**Bacillus subtilis whiA Probable cell division protein WhiA [O06975]**

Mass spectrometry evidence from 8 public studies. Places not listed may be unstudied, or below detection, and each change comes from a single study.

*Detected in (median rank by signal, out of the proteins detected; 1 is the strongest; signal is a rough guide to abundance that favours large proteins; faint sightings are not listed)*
• cultured cells; #980 of 1700 (6 studies, 350 to 1100)
• pellicle biofilm; #1200 of 2500 (1 study)
• spores; #1100 of 1800 (1 study)

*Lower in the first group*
• 32 h vs 8 h of biofilm growth — pellicle biofilm of Bacillus subtilis NCIB 3610 — 1.5× (n=3)